PF3D7_1423300, Serine/threonine-protein phosphatase, Plasmodium falciparum

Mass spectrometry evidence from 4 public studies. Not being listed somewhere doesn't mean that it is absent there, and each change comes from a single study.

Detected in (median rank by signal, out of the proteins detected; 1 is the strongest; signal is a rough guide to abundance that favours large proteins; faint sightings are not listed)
* gametocytes [#1500 of 4300 (1 study)]
* stage V gametocytes [#1100 of 2300 (1 study)]
* asexual blood stage (Plasmodium falciparum with Homo sapiens) [#2000 of 5900 (1 study)]
* cultured cells (Plasmodium falciparum with Homo sapiens) [#1400 of 2500 (1 study)]
* cultured cells [#2100 of 4100 (1 study)]

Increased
* DPL deletion vs wild type, day 9 — Plasmodium falciparum IGP2 gametocytes in cultured human red blood cells — 1.7-fold (n=4)